ACLB-1, ATP-citrate synthase beta chain protein 1, Arabidopsis thaliana

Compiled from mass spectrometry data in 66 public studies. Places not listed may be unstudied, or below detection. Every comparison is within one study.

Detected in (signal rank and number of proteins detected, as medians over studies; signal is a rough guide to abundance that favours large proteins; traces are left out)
leaf epidermis | #150 of 3700 (1 study)
leaf epidermis (Arabidopsis thaliana with Fusarium graminearum) | #190 of 3600 (1 study)
seed | #380 of 7800 (1 study)
root | #500 of 5700 (6 studies, 260 to 2000)
rosette | #380 of 2500 (5 studies, 230 to 1600)
whole plant | #620 of 4600 (5 studies, 310 to 1200)
seedling | #610 of 3900 (18 studies, middle half 430 to 920)
dry seed | #520 of 2800 (1 study)
cell suspension culture | #720 of 4800 (1 study)
embryo | #500 of 1900 (1 study)
shoot | #860 of 4400 (5 studies, 340 to 2100)
seedling (Arabidopsis thaliana with Actinacidiphila cocklensis) | #640 of 2400 (1 study)
leaf | #680 of 2600 (13 studies, middle half 410 to 740)
seedling (Arabidopsis thaliana with Actinacidiphila bryophytorum) | #720 of 2400 (1 study)
mature pollen | #900 of 3700 (1 study)
leaf trichomes | #480 of 940 (1 study)
cultured cells | #1700 of 5100 (2 studies, 1200 to 2200)

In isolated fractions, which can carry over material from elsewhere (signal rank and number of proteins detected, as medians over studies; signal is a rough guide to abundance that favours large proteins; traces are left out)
leaf, ammonium sulfate fraction | #150 of 1300 (1 study)
inflorescence, nuclei-enriched extract | #290 of 3200 (1 study)
leaf, membranes | #350 of 2600 (1 study)
leaf, apoplastic fluid | #270 of 1300 (1 study)
leaf apoplast, apoplastic fluid (Arabidopsis thaliana with Albugo laibachii) | #430 of 2000 (1 study)
leaf apoplast, apoplastic fluid | #420 of 1800 (1 study)
leaf apoplast, apoplastic fluid (Arabidopsis thaliana with Albugo candida) | #490 of 2000 (1 study)
cell suspension culture, soluble fraction | #890 of 6000 (1 study)
hypocotyl, cytosol | #850 of 2900 (1 study)
root, plasma membrane | #1300 of 4800 (1 study)

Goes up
cold (5 °C, 7 days) at low light vs 20 °C at standard light, both with dexamethasone [leaves of hydroponically grown Arabidopsis thaliana Col-0 wild-type plants]: 4.3×
cold (5 °C, 7 days) in the dark vs 20 °C at standard light, both with dexamethasone [leaves of hydroponically grown Arabidopsis thaliana Col-0 wild-type plants]: 2.6×
G. diazotrophicus PAL5 volatiles (21 days) vs no volatiles [roots of Arabidopsis thaliana seedlings]: 2.4× (n=3)
nitrogen starvation vs control with nitrogen [Arabidopsis thaliana Col-0 plants]: 1.7× (n=4)
nitrogen starvation vs control with nitrogen, in atg5 knockout [Arabidopsis thaliana plants]: 1.8× (n=4)
nitrogen starvation vs control with nitrogen, in atg7 knockout [Arabidopsis thaliana plants]: 1.7× (n=4)
nitrogen starvation vs control with nitrogen, in atg8 nine-gene mutant [Arabidopsis thaliana plants]: 1.7× (n=4)

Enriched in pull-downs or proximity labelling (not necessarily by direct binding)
PNET1-TurboID pull-down vs wild type [streptavidin pull-downs of biotinylated proteins from 4-day-old Arabidopsis thaliana seedlings]: 2.9× (n=2)

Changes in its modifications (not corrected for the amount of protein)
K100 ubiquitination (K-ε-GG) (Q9C522): dexamethasone (10 µM, 6 h, VND7 induction) vs mock, in VND7-VP16-GR line [10-day-old Arabidopsis thaliana seedlings]: 3.6× higher (n=4)
K322 ubiquitination (K-ε-GG) (Q9C522): dexamethasone (10 µM, 6 h, VND7 induction) vs mock, in VND7-VP16-GR line [10-day-old Arabidopsis thaliana seedlings]: 3.7× higher (n=4)
K431 ubiquitination (K-ε-GG) (Q9C522): dexamethasone (10 µM, 6 h, VND7 induction) vs mock, in VND7-VP16-GR line [10-day-old Arabidopsis thaliana seedlings]: quantified only in VND7 DEX (n=4)
K505 ubiquitination (K-ε-GG) (Q9C522): dexamethasone (10 µM, 6 h, VND7 induction) vs mock, in VND7-VP16-GR line [10-day-old Arabidopsis thaliana seedlings]: quantified only in VND7 DEX (n=4)
K590 ubiquitination (K-ε-GG) (Q9C522): dexamethasone (10 µM, 6 h, VND7 induction) vs mock, in VND7-VP16-GR line [10-day-old Arabidopsis thaliana seedlings]: 2.5× higher (n=4)
K593 ubiquitination (K-ε-GG) (Q9C522): dexamethasone (10 µM, 6 h, VND7 induction) vs mock, in VND7-VP16-GR line [10-day-old Arabidopsis thaliana seedlings]: 2.9× higher (n=4)
K608 ubiquitination (K-ε-GG) (Q9C522): dexamethasone (10 µM, 6 h, VND7 induction) vs mock, in VND7-VP16-GR line [10-day-old Arabidopsis thaliana seedlings]: 2× higher (n=4)